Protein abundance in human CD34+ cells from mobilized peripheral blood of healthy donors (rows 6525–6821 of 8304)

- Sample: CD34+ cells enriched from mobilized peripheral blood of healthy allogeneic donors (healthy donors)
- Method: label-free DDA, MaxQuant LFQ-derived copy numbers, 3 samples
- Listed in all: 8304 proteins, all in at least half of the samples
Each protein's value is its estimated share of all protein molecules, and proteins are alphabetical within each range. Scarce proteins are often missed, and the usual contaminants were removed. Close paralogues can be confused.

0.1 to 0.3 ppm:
- ABHD6
- ACE
- AKNA
- ALG12
- APCS
- ATG4C
- ATP11C
- ATP6V1G2
- BEND3
- CASC3
- CCDC32
- CEACAM1
- CENPP
- CEP20
- CEP63
- CHAC2
- CHPT1
- CISD3
- CMIP
- COQ4
- CTDSPL
- CTH
- DESI2
- DLG3
- DOCK6
- DPEP2
- DPH6
- DTWD2
- DXO
- EPC1
- GAS7
- GP1BA
- GTF3C6
- HAUS2
- HECA
- IFT122
- IFT172
- IGF2R
- IRF8
- ITGA6
- ITPRID2
- ITSN1
- JADE1
- KANSL1
- KDM5C
- LARP4
- LRP1
- MCRS1
- METRNL
- MTMR2
- MTRFR
- NATD1
- NDUFAF8
- OGFOD3
- PAPOLG
- PC
- PDCD2L
- PGS1
- PHC1
- PHF20L1
- PI4K2B
- PIEZO1
- PKNOX1
- PLCB4
- PLCH1
- PLEKHH3
- PNPLA8
- PRKCH
- PTAR1
- REEP6
- SELENON
- SERPINF2
- SKI
- SLC12A2
- SLC1A4
- SLC35A1
- SLITRK4
- SMAD5
- SMG5
- SMG6
- SMIM1
- SNX30
- STAMBPL1
- STK17B
- SUPT3H
- SWSAP1
- TESPA1
- TFAP2A
- THUMPD2
- TMEM115
- TRAF6
- TRMT2B
- TTC39B
- TXNDC15
- VHL
- ZBTB21
- ZFPM1
- ZNF521
- ZNG1A

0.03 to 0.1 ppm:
- AACS
- ACACB
- ADCY8
- AFDN
- AFG1L
- AGT
- AHDC1
- ALKBH1
- ARHGEF11
- ARL11
- ARSD
- ATG16L1
- BICDL1
- BTBD2
- C5orf63
- C6orf47
- C9
- CCDC82
- CCNDBP1
- CCNQ
- CCNT2
- CD244
- CDAN1
- CDC45
- CDCP1
- CDKN1C
- CEACAM8
- CEMIP2
- CENPM
- CEP68
- CERS5
- CGAS
- CLK2
- CLUAP1
- CTIF
- DCAF5
- DDX60L
- DENND6A
- DMAC2
- DMXL2
- DNAJA4
- DNASE1L1
- DOCK4
- DPY19L3
- ECD
- ELK3
- EPC2
- ERCC6
- ERCC6L
- F5
- FAM221A
- FAR1
- FBXW2
- FNBP1L
- FXYD5
- GANC
- GATA2
- GCK
- GPN2
- HDAC4
- HSPA2
- IFIH1
- IFT46
- IFT57
- IFT88
- IGHG4
- IGSF10
- ILRUN
- IMMP1L
- INPP5A
- IVNS1ABP
- JMJD1C
- KAT2A
- KAT6B
- KCTD5
- KCTD9
- KDM4A
- KIF21A
- KIF2C
- KLHL22
- KMT2B
- KNG1
- KSR1
- LRRC8C
- LTN1
- MALT1
- MAN2A2
- MAOA
- METTL2B
- METTL8
- MICAL3
- MKNK1
- MLX
- MMRN1
- MND1
- MNT
- MPPE1
- MR1
- MSLN
- MTFMT
- MTMR9
- MTRF1L
- MYO19
- NAP1L5
- NCKAP1
- NCOA6
- NLRP7
- NTAQ1
- OAS1
- OBI1
- OCRL
- OGG1
- PABIR2
- PACC1
- PCGF5
- PECR
- PIBF1
- PIGN
- PLEKHM2
- POLR3GL
- PORCN
- PTCD1
- PUS3
- R3HDM1
- RAP1GAP
- RAPGEF1
- RBSN
- RGS18
- RIMS2
- RWDD2B
- SAMD4B
- SCML4
- SEMA4A
- SEPTIN8
- SERGEF
- SETD1B
- SGSH
- SH2D3C
- SIGLEC5
- SIGLEC7
- SLC25A36
- SLC25A52
- SLC35B3
- SLC35D2
- SLFN5
- SMC1B
- SMG1
- SNAPC5
- SORBS1
- SP4
- SPINT2
- SPPL2A
- SPTY2D1
- ST18
- STARD5
- STN1
- STYX
- SUV39H2
- SYNJ1
- SZT2
- TADA2B
- TCAF2
- TEPSIN
- TLN2
- TM7SF2
- TMEM17
- TMIGD2
- TMTC1
- TNIK
- TOP1MT
- TPRG1L
- TRIM34
- TRIM41
- TRIM68
- TUBGCP6
- TYW3
- UBE2C
- UBR3
- UCKL1
- USF3
- USP40
- UTY
- VNN2
- WDCP
- WDR45B
- WWP2
- XRCC3
- YIPF6
- YJU2B
- ZBTB9
- ZC3H10
- ZCCHC4
- ZFP3
- ZNF114
- ZNF276
- ZNF292
- ZNF318
- ZNF32